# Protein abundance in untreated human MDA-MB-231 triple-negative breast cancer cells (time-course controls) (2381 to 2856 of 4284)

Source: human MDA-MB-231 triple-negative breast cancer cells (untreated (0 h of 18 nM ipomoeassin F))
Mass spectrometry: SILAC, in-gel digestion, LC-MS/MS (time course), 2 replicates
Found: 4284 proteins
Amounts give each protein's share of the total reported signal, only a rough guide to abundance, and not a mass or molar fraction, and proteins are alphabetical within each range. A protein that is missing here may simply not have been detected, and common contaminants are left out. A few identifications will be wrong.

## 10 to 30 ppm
symbol	protein
AAMP	Angio-associated migratory cell protein
AARSD1	Alanyl-tRNA editing protein Aarsd1
ABCA10	ATP-binding cassette sub-family A member 10
AGL	Glycogen debranching enzyme
AP3D1	AP-3 complex subunit delta-1
ATF1	Cyclic AMP-dependent transcription factor ATF-1
BAD	Bcl2-associated agonist of cell death
BOP1	Ribosome biogenesis protein BOP1
BUD31	Protein BUD31 homolog
C9orf78	Splicing factor C9orf78
CCAR1	Cell division cycle and apoptosis regulator protein 1
CMTR1	Cap-specific mRNA (nucleoside-2'-O-)-methyltransferase 1
COASY	Bifunctional coenzyme A synthase
COMMD2	COMM domain-containing protein 2
CTNNB1	Catenin beta-1
CUSTOS	Protein CUSTOS
DDX23	Probable ATP-dependent RNA helicase DDX23
DDX24	ATP-dependent RNA helicase DDX24
DENND10/DENND10P1	DENN domain-containing protein 10
DOT1L	Histone-lysine N-methyltransferase, H3 lysine-79 specific
EIF4EBP1	Eukaryotic translation initiation factor 4E-binding protein 1
ELMO2	Engulfment and cell motility protein 2
ENY2	Transcription and mRNA export factor ENY2
ESAM	Endothelial cell-selective adhesion molecule
EXOC7	Exocyst complex component 7
FAR1	Fatty acyl-CoA reductase 1
FNBP1	Formin-binding protein 1
FRG1	Protein FRG1
GINS4	DNA replication complex GINS protein SLD5
GMNN	Geminin
GOLPH3	Golgi phosphoprotein 3
GPAT3	Glycerol-3-phosphate acyltransferase 3
GYG1	Glycogenin-1
HTATSF1	17S U2 SnRNP complex component HTATSF1
HTRA2	Serine protease HTRA2, mitochondrial
IGF2BP2	Insulin-like growth factor 2 mRNA-binding protein 2
ISOC1	Isochorismatase domain-containing protein 1
ITPR3	Inositol 1,4,5-trisphosphate-gated calcium channel ITPR3
LARP4B	La-related protein 4B
LENG1	Leukocyte receptor cluster member 1
LMAN2L	VIP36-like protein
LRPAP1	Alpha-2-macroglobulin receptor-associated protein
LSM7	U6 snRNA-associated Sm-like protein LSm7
LXN	Latexin
MBD3	Methyl-CpG-binding domain protein 3
MRPL14	Large ribosomal subunit protein uL14m
MRPL20	Large ribosomal subunit protein bL20m
MRPL40	Large ribosomal subunit protein mL40
MRPL50	Large ribosomal subunit protein mL50
MRPS2	Small ribosomal subunit protein uS2m
NCKAP1	Nck-associated protein 1
NCSTN	Nicastrin
NDUFB6	NADH dehydrogenase [ubiquinone] 1 beta subcomplex subunit 6
NDUFS4	NADH dehydrogenase [ubiquinone] iron-sulfur protein 4, mitochondrial
NEDD4L	E3 ubiquitin-protein ligase NEDD4-like
NEU1	Sialidase-1
NOL7	U3 small nucleolar RNA-associated protein NOL7
NRP1	Neuropilin-1
NUBP1	Cytosolic Fe-S cluster assembly factor NUBP1
NUCB2	Nucleobindin-2
OGT	UDP-N-acetylglucosamine--peptide N-acetylglucosaminyltransferase 110 kDa subunit
OPA1	Dynamin-like GTPase OPA1, mitochondrial
PCK2	Phosphoenolpyruvate carboxykinase [GTP], mitochondrial
PDP1	[Pyruvate dehydrogenase [acetyl-transferring]]-phosphatase 1, mitochondrial
PEX14	Peroxisomal membrane protein PEX14
PFN2	Profilin-2
PHLDA2	Pleckstrin homology-like domain family A member 2
PMPCB	Mitochondrial-processing peptidase subunit beta
PPP2R1B	Serine/threonine-protein phosphatase 2A 65 kDa regulatory subunit A beta isoform
PPP2R5E	Serine/threonine-protein phosphatase 2A 56 kDa regulatory subunit epsilon isoform
PSMB10	Proteasome subunit beta type-10
PTPN23	Tyrosine-protein phosphatase non-receptor type 23
RAB9A	Ras-related protein Rab-9A
RAI14	Ankycorbin
RBM22	Pre-mRNA-splicing factor RBM22
RPIA	Ribose-5-phosphate isomerase
RRS1	Ribosome biogenesis regulatory protein homolog
SDHC	Succinate dehydrogenase cytochrome b560 subunit, mitochondrial
SDHD	Succinate dehydrogenase [ubiquinone] cytochrome b small subunit, mitochondrial
SEC24D	Protein transport protein Sec24D
SEPTIN8	Septin-8
SERPINB8	Serpin B8
SERPINE1	Plasminogen activator inhibitor 1
SGPL1	Sphingosine-1-phosphate lyase 1
SIPA1L3	Signal-induced proliferation-associated 1-like protein 3
SKIC8	Superkiller complex protein 8
SMN1	Survival motor neuron protein
SNX5	Sorting nexin-5
SRA1	Steroid receptor RNA activator 1
STAMBPL1	AMSH-like protease
STX4	Syntaxin-4
STX6	Syntaxin-6
TERF2IP	Telomeric repeat-binding factor 2-interacting protein 1
THOC7	THO complex subunit 7
TIGAR	Fructose-2,6-bisphosphatase TIGAR
TIMM8B	Mitochondrial import inner membrane translocase subunit Tim8 B
TIMP3	Metalloproteinase inhibitor 3
TMED7	Transmembrane emp24 domain-containing protein 7
TMEM126A	Transmembrane protein 126A
TOE1	Target of EGR1 protein 1
TRAPPC5	Trafficking protein particle complex subunit 5
UBE2H	Ubiquitin-conjugating enzyme E2 H
UBE2T	Ubiquitin-conjugating enzyme E2 T
UBR7	Putative E3 ubiquitin-protein ligase UBR7
UBTF	Nucleolar transcription factor 1
UBXN7	UBX domain-containing protein 7
UTP11	Probable U3 small nucleolar RNA-associated protein 11
UTRN	Utrophin
VCPIP1	Deubiquitinating protein VCPIP1
YES1/FYN	Tyrosine-protein kinase Yes
YIPF4	Protein YIPF4

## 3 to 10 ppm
gene	protein name
AAR2	Protein AAR2 homolog
ABHD16A	Phosphatidylserine lipase ABHD16A
ABRACL	Costars family protein ABRACL
ACBD5	Acyl-CoA-binding domain-containing protein 5
ACSS2	Acetyl-coenzyme A synthetase, cytoplasmic
ADD1	Alpha-adducin
ADO	2-aminoethanethiol dioxygenase
AGTRAP	Type-1 angiotensin II receptor-associated protein
AKAP8	A-kinase anchor protein 8
ALDH16A1	Aldehyde dehydrogenase family 16 member A1
ALG9	Alpha-1,2-mannosyltransferase ALG9
ALPP/ALPG	Alkaline phosphatase, placental type
ANKRD12	Ankyrin repeat domain-containing protein 12
ANO10	Anoctamin-10
ARAP1	Arf-GAP with Rho-GAP domain, ANK repeat and PH domain-containing protein 1
ASAH1	Acid ceramidase
ASDURF	ASNSD1 upstream open reading frame protein
ATP13A1	Endoplasmic reticulum transmembrane helix translocase
ATP2B4	Plasma membrane calcium-transporting ATPase 4
ATP5IF1	ATPase inhibitor, mitochondrial
ATP6V0D1	V-type proton ATPase subunit d 1
ATP6V1D	V-type proton ATPase subunit D
ATP6V1F	V-type proton ATPase subunit F
ATP6V1H	V-type proton ATPase subunit H
ATXN7L3B	Ataxin-7-like protein 3B
AUP1	Lipid droplet-regulating VLDL assembly factor AUP1
AURKB	Aurora kinase B
BAK1	Bcl-2 homologous antagonist/killer
BCAR1	Breast cancer anti-estrogen resistance protein 1
BLOC1S1	Biogenesis of lysosome-related organelles complex 1 subunit 1
BLOC1S2	Biogenesis of lysosome-related organelles complex 1 subunit 2
BMI1/PCGF2	Polycomb complex protein BMI-1
BTF3L4	Transcription factor BTF3 homolog 4
C8orf33	UPF0488 protein C8orf33
CA13	Carbonic anhydrase 13
CASP7	Caspase-7
CC2D1A	Coiled-coil and C2 domain-containing protein 1A
CCDC43	Coiled-coil domain-containing protein 43
CCDC51	Mitochondrial potassium channel
CCNK	Cyclin-K
CCS	Copper chaperone for superoxide dismutase
CD99L2	CD99 antigen-like protein 2
CDC27	Cell division cycle protein 27 homolog
CDK5	Cyclin-dependent kinase 5
CDK5RAP3	CDK5 regulatory subunit-associated protein 3
CDK6	Cyclin-dependent kinase 6
CETN2	Centrin-2
CFDP1	Craniofacial development protein 1
CHCHD6	MICOS complex subunit MIC25
CHEK1	Serine/threonine-protein kinase Chk1
CHID1	Chitinase domain-containing protein 1
CHMP2B	Charged multivesicular body protein 2b
CHMP4A	Charged multivesicular body protein 4a
CIRBP	Cold-inducible RNA-binding protein
CLGN	Calmegin
CLIC3	Chloride intracellular channel protein 3
CLPB	Mitochondrial disaggregase
CMAS	N-acylneuraminate cytidylyltransferase
CMC2	COX assembly mitochondrial protein 2 homolog
COA4	Cytochrome c oxidase assembly factor 4 homolog, mitochondrial
COMMD3	COMM domain-containing protein 3
COMMD4	COMM domain-containing protein 4
COMMD6	COMM domain-containing protein 6
COMMD8	COMM domain-containing protein 8
COPS7B	COP9 signalosome complex subunit 7b
CORO7	Coronin-7
CRLF3	Cytokine receptor-like factor 3
CRNKL1	Crooked neck-like protein 1
CSNK1D/CSNK1E	Casein kinase I isoform delta
CTNNBL1	Beta-catenin-like protein 1
CUL1	Cullin-1
CUL2	Cullin-2
DARS2	Aspartate--tRNA ligase, mitochondrial
DCAF8	DDB1- and CUL4-associated factor 8
DCTN6	Dynactin subunit 6
DDA1	DET1- and DDB1-associated protein 1
DDX41	Probable ATP-dependent RNA helicase DDX41
DDX50	ATP-dependent RNA helicase DDX50
DDX54	ATP-dependent RNA helicase DDX54
DDX56	Probable ATP-dependent RNA helicase DDX56
DHODH	Dihydroorotate dehydrogenase (quinone), mitochondrial
DHRS4	Dehydrogenase/reductase SDR family member 4
DHX29	ATP-dependent RNA helicase DHX29
DIDO1	Death-inducer obliterator 1
DNAJA3	DnaJ homolog subfamily A member 3, mitochondrial
DNTTIP2	Deoxynucleotidyltransferase terminal-interacting protein 2
DSP	Desmoplakin
DUSP12	Dual specificity protein phosphatase 12
ECHDC1	Ethylmalonyl-CoA decarboxylase
EIPR1	EARP and GARP complex-interacting protein 1
ELAC2	Zinc phosphodiesterase ELAC protein 2
ELMOD2	ELMO domain-containing protein 2
EMC3	ER membrane protein complex subunit 3
ENDOD1	Endonuclease domain-containing 1 protein
ERBIN	Erbin
ERCC6L	DNA excision repair protein ERCC-6-like
EXOSC10	Exosome complex component 10
EXOSC9	Exosome complex component RRP45
FADD	FAS-associated death domain protein
FAM177A1	Protein FAM177A1
FAM210A	Protein FAM210A
FBXL18	F-box/LRR-repeat protein 18
FKBP9	Peptidyl-prolyl cis-trans isomerase FKBP9
FMNL1	Formin-like protein 1
FOSL1	Fos-related antigen 1
FYTTD1	UAP56-interacting factor
GADD45GIP1	Large ribosomal subunit protein mL64
GATAD2B	Transcriptional repressor p66-beta
GCA	Grancalcin
GCSH	Glycine cleavage system H protein, mitochondrial
GHDC	GH3 domain-containing protein
GHITM	Growth hormone-inducible transmembrane protein
GID8	Glucose-induced degradation protein 8 homolog
GNL3	Guanine nucleotide-binding protein-like 3
GNS	N-acetylglucosamine-6-sulfatase
GOLM1	Golgi membrane protein 1
GOLPH3L	Golgi phosphoprotein 3-like
GOLT1B	Vesicle transport protein GOT1B
GOPC	Golgi-associated PDZ and coiled-coil motif-containing protein
GOSR1	Golgi SNAP receptor complex member 1
GPD1L	Glycerol-3-phosphate dehydrogenase 1-like protein
GPKOW	G-patch domain and KOW motifs-containing protein
GPX8	Probable glutathione peroxidase 8
GSK3B	Glycogen synthase kinase-3 beta
GTF2B	Transcription initiation factor IIB
HBS1L	HBS1-like protein
HERC4	Probable E3 ubiquitin-protein ligase HERC4
HEXA	Beta-hexosaminidase subunit alpha
HMGN1	Non-histone chromosomal protein HMG-14
HMGN5	High mobility group nucleosome-binding domain-containing protein 5
IDI1	Isopentenyl-diphosphate Delta-isomerase 1
IFT25	Intraflagellar transport protein 25 homolog
IK	Protein Red
IMP4	U3 small nucleolar ribonucleoprotein protein IMP4
INIP	SOSS complex subunit C
IPO4	Importin-4
ISCU	Iron-sulfur cluster assembly enzyme ISCU
ITGA5	Integrin alpha-5
ITSN2	Intersectin-2
KCTD12	BTB/POZ domain-containing protein KCTD12
KEAP1	Kelch-like ECH-associated protein 1
KIF2A	Kinesin-like protein KIF2A
KTI12	Protein KTI12 homolog
LAMTOR2	Ragulator complex protein LAMTOR2
LARP7	La-related protein 7
LCMT1	Leucine carboxyl methyltransferase 1
LGALS8	Galectin-8
LIMD1	LIM domain-containing protein 1
LLGL1	Lethal(2) giant larvae protein homolog 1
LMCD1	LIM and cysteine-rich domains protein 1
LPCAT1	Lysophosphatidylcholine acyltransferase 1
LPXN	Leupaxin
LRRC40	Leucine-rich repeat-containing protein 40
LRRC8E/LRRC8C	Volume-regulated anion channel subunit LRRC8E
LSM1	U6 snRNA-associated Sm-like protein LSm1
LSS	Lanosterol synthase
LYPLAL1	Lysophospholipase-like protein 1
MAGEB3	Melanoma-associated antigen B3
MCCC1	Methylcrotonoyl-CoA carboxylase subunit alpha, mitochondrial
MCU	Calcium uniporter protein, mitochondrial
ME1	NADP-dependent malic enzyme
ME2	NAD-dependent malic enzyme, mitochondrial
MED18	Mediator of RNA polymerase II transcription subunit 18
MGME1	Mitochondrial genome maintenance exonuclease 1
MGST3	Glutathione S-transferase 3, mitochondrial
MIA3	Transport and Golgi organization protein 1 homolog
MICAL2	[F-actin]-monooxygenase MICAL2
MNAT1	CDK-activating kinase assembly factor MAT1
MPHOSPH6	M-phase phosphoprotein 6
MPI	Mannose-6-phosphate isomerase
MRPL18	Large ribosomal subunit protein uL18m
MRPL21	Large ribosomal subunit protein bL21m
MRPL28	Large ribosomal subunit protein bL28m
MRPL34	Large ribosomal subunit protein bL34m
MRPL41	Large ribosomal subunit protein mL41
MRPL49	Large ribosomal subunit protein mL49
MRPL55	Large ribosomal subunit protein mL55
MRPL58	Large ribosomal subunit protein mL62
MRPS14	Small ribosomal subunit protein uS14m
MRPS25	Small ribosomal subunit protein mS25
MRPS26	Small ribosomal subunit protein mS26
MRPS33	Small ribosomal subunit protein mS33
MRPS35	Small ribosomal subunit protein mS35
MRPS5	Small ribosomal subunit protein uS5m
MRPS9	Small ribosomal subunit protein uS9m
MRRF	Ribosome-recycling factor, mitochondrial
MT-ATP8	ATP synthase F(0) complex subunit 8
MTPAP	Poly(A) RNA polymerase, mitochondrial
MTREX	Exosome RNA helicase MTR4
MYL9	Myosin regulatory light polypeptide 9
NAA25	N-alpha-acetyltransferase 25, NatB auxiliary subunit
NADK2	NAD kinase 2, mitochondrial
NCBP1	Nuclear cap-binding protein subunit 1
NCBP2	Nuclear cap-binding protein subunit 2
NCOA5	Nuclear receptor coactivator 5
NDC80	Kinetochore protein NDC80 homolog
NDUFA11	NADH dehydrogenase [ubiquinone] 1 alpha subcomplex subunit 11
NDUFAF3	NADH dehydrogenase [ubiquinone] 1 alpha subcomplex assembly factor 3
NDUFB5	NADH dehydrogenase [ubiquinone] 1 beta subcomplex subunit 5, mitochondrial
NECTIN2	Nectin-2
NFS1	Cysteine desulfurase
NFYC	Nuclear transcription factor Y subunit gamma
NIN	Ninein
NKRF	NF-kappa-B-repressing factor
NMES1	Normal mucosa of esophagus-specific gene 1 protein
NOL10	Nucleolar protein 10
NOL6	Nucleolar protein 6
NOP53	Ribosome biogenesis protein NOP53
NPTN	Neuroplastin
NRAS	GTPase NRas
NRM	Nurim
NSA2	Ribosome biogenesis protein NSA2 homolog
NT5DC3	5'-nucleotidase domain-containing protein 3
NUDT19	Acyl-coenzyme A diphosphatase NUDT19
NUF2	Kinetochore protein Nuf2
NUP133	Nuclear pore complex protein Nup133
NUP205	Nuclear pore complex protein Nup205
NUP54	Nucleoporin p54
NUP62	Nuclear pore glycoprotein p62
NUSAP1	Nucleolar and spindle-associated protein 1
OPA3	Optic atrophy 3 protein
OPLAH	5-oxoprolinase
OSBPL8	Oxysterol-binding protein-related protein 8
PAGE5	P antigen family member 5
PAM16	Mitochondrial import inner membrane translocase subunit TIM16
PDS5A	Sister chromatid cohesion protein PDS5 homolog A
PDS5B	Sister chromatid cohesion protein PDS5 homolog B
PELP1	Proline-, glutamic acid- and leucine-rich protein 1
PFKM	ATP-dependent 6-phosphofructokinase, muscle type
PHAX	Phosphorylated adapter RNA export protein
PHYHD1	Phytanoyl-CoA dioxygenase domain-containing protein 1
PI4K2A	Phosphatidylinositol 4-kinase type 2-alpha
PIGT	GPI-anchor transamidase component PIGT
PITHD1	PITH domain-containing protein 1
PITPNA	Phosphatidylinositol transfer protein alpha isoform
PKN1	Serine/threonine-protein kinase N1
PKP2	Plakophilin-2
PLAUR	Urokinase plasminogen activator surface receptor
PLP2	Proteolipid protein 2
PLPBP	Pyridoxal phosphate homeostasis protein
PLXNB2	Plexin-B2
PNPT1	Polyribonucleotide nucleotidyltransferase 1, mitochondrial
POLB	DNA polymerase beta
POLR1G	DNA-directed RNA polymerase I subunit RPA34
POLR2D	DNA-directed RNA polymerase II subunit RPB4
POLR2G	DNA-directed RNA polymerase II subunit RPB7
POLR2J	DNA-directed RNA polymerase II subunit RPB11-a
POP1	Ribonucleases P/MRP protein subunit POP1
POP7	Ribonuclease P protein subunit p20
PPIC	Peptidyl-prolyl cis-trans isomerase C
PPIE	Peptidyl-prolyl cis-trans isomerase E
PPP3R1	Calcineurin subunit B type 1
PPP6R3	Serine/threonine-protein phosphatase 6 regulatory subunit 3
PPT2	Lysosomal thioesterase PPT2
PRNP	Major prion protein
PSME3IP1	PSME3-interacting protein
PTGR1	Prostaglandin reductase 1
PTPN12	Tyrosine-protein phosphatase non-receptor type 12
PTPRJ	Receptor-type tyrosine-protein phosphatase eta
PUM3	Pumilio homolog 3
PYCARD	Apoptosis-associated speck-like protein containing a CARD
PYGM	Glycogen phosphorylase, muscle form
PYM1	Partner of Y14 and mago
RAB39A	Ras-related protein Rab-39A
RAD21	Double-strand-break repair protein rad21 homolog
RAMAC/RAMACL	RNA guanine-N7 methyltransferase activating subunit
RANBP2	E3 SUMO-protein ligase RanBP2
RAVER1	Ribonucleoprotein PTB-binding 1
RB1	Retinoblastoma-associated protein
RBBP5	Retinoblastoma-binding protein 5
RBM10	RNA-binding protein 10
RBM42	RNA-binding protein 42
RBMS1/RBMS3	RNA-binding motif, single-stranded-interacting protein 1
RBPJ	Recombining binding protein suppressor of hairless
RETSAT	All-trans-retinol 13,14-reductase
RICTOR	Rapamycin-insensitive companion of mTOR
RIOX1	Ribosomal oxygenase 1
RNASEH2C	Ribonuclease H2 subunit C
RNF20	E3 ubiquitin-protein ligase BRE1A
ROCK1	Rho-associated protein kinase 1
RPAP3	RNA polymerase II-associated protein 3
RPP40	Ribonuclease P protein subunit p40
RPS6KA1	Ribosomal protein S6 kinase alpha-1
RRAGA	Ras-related GTP-binding protein A
RRAS	Ras-related protein R-Ras
RRP1	Ribosomal RNA processing protein 1 homolog A
S100A9	Protein S100-A9
SAP30BP	SAP30-binding protein
SCAMP4	Secretory carrier-associated membrane protein 4
SCARB2	Lysosome membrane protein 2
SCPEP1	Retinoid-inducible serine carboxypeptidase
SEH1L	Nucleoporin SEH1
SELENBP1	Methanethiol oxidase
SETD7	Histone-lysine N-methyltransferase SETD7
SH3GLB2	Endophilin-B2
SIGMAR1	Sigma non-opioid intracellular receptor 1
SLC25A20	Mitochondrial carnitine/acylcarnitine carrier protein
SLC29A1	Equilibrative nucleoside transporter 1
SLC38A2	Sodium-coupled neutral amino acid symporter 2
SLC4A1AP	Kanadaptin
SLC7A1	High affinity cationic amino acid transporter 1
SMARCAD1	SWI/SNF-related matrix-associated actin-dependent regulator of chromatin subfamily A containing DEAD/H box 1
SMG9	Nonsense-mediated mRNA decay factor SMG9
SMTN	Smoothelin
SMYD3	Histone-lysine N-methyltransferase SMYD3
SNAPIN	SNARE-associated protein Snapin
SPAG7	Sperm-associated antigen 7
SPRYD4	SPRY domain-containing protein 4
SPTLC2	Serine palmitoyltransferase 2
SRXN1	Sulfiredoxin-1
STAM2	Signal transducing adapter molecule 2
SVIP	Small VCP/p97-interacting protein
SYNJ2BP	Synaptojanin-2-binding protein
TAF6	Transcription initiation factor TFIID subunit 6
TAOK3	Serine/threonine-protein kinase TAO3
TATDN1	Deoxyribonuclease TATDN1
TBC1D4	TBC1 domain family member 4
TBL2	Transducin beta-like protein 2
TCEAL3/TCEAL6/TCEAL5	Transcription elongation factor A protein-like 3
TGFB1I1	Transforming growth factor beta-1-induced transcript 1 protein
THOC3	THO complex subunit 3
TIMM23	Mitochondrial import inner membrane translocase subunit Tim23
TIMM29	Mitochondrial import inner membrane translocase subunit Tim29
TJP1	Tight junction protein 1
TMED2	Transmembrane emp24 domain-containing protein 2
TMEM11	Transmembrane protein 11, mitochondrial
TMEM256	Transmembrane protein 256
TMEM70	Transmembrane protein 70, mitochondrial
TNPO2	Transportin-2
TOMM6	Mitochondrial import receptor subunit TOM6 homolog
TPM1	Tropomyosin alpha-1 chain
TPRKB	EKC/KEOPS complex subunit TPRKB
TRAPPC1	Trafficking protein particle complex subunit 1
TRAPPC6B	Trafficking protein particle complex subunit 6B
TRIM26	Tripartite motif-containing protein 26
TRMT1	tRNA (guanine(26)-N(2))-dimethyltransferase
TRMT61A	tRNA (adenine(58)-N(1))-methyltransferase catalytic subunit TRMT61A
UACA	Uveal autoantigen with coiled-coil domains and ankyrin repeats
UBAP2	Ubiquitin-associated protein 2
UBE2R2	Ubiquitin-conjugating enzyme E2 R2
UBFD1	Ubiquitin domain-containing protein UBFD1
UBIAD1	UbiA prenyltransferase domain-containing protein 1
UFSP2	Ufm1-specific protease 2
UNG	Uracil-DNA glycosylase
UQCC1	Ubiquinol-cytochrome c reductase complex assembly factor 1
USP15	Ubiquitin carboxyl-terminal hydrolase 15
USP9X	Ubiquitin carboxyl-terminal hydrolase 9X
UTP4	U3 small nucleolar RNA-associated protein 4 homolog
VPS33A	Vacuolar protein sorting-associated protein 33A
VTI1B	Vesicle transport through interaction with t-SNAREs homolog 1B
WBP11	WW domain-binding protein 11
WDHD1	WD repeat and HMG-box DNA-binding protein 1
WDR11	WD repeat-containing protein 11
WDR3	WD repeat-containing protein 3
WDR6	tRNA (34-2'-O)-methyltransferase regulator WDR6
WDR62	WD repeat-containing protein 62
WDR75	WD repeat-containing protein 75
YIPF3	Protein YIPF3
YTHDF3	YTH domain-containing family protein 3
ZC3H15	Zinc finger CCCH domain-containing protein 15
ZNF326	DBIRD complex subunit ZNF326
ZNF622	Cytoplasmic 60S subunit biogenesis factor ZNF622
ZNF706	Zinc finger protein 706
ZRANB2	Zinc finger Ran-binding domain-containing protein 2
ZW10	Centromere/kinetochore protein zw10 homolog